# PA5006 – Serine/threonine protein kinase, Pseudomonas aeruginosa [Q9HUF9]

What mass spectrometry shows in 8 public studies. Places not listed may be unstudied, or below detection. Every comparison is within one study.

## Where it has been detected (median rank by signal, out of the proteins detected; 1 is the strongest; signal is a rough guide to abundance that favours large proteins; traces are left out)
* cultured cells (Pseudomonas aeruginosa with Pseudomonas phage WCHPA-P1)  #1200 of 3400 (1 study)
* cultured cells (Pseudomonas aeruginosa with Pseudomonas phage phiKZ)  #1400 of 3000 (2 studies, 1100 to 1800)
* cultured cells  #1800 of 3500 (6 studies, 350 to 2300)

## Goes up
* carbenicillin (4 h) vs untreated 4 h control — Pseudomonas aeruginosa clinical isolate LESB58 grown in cation-adjusted Mueller-Hinton broth — 4.2-fold (n=4)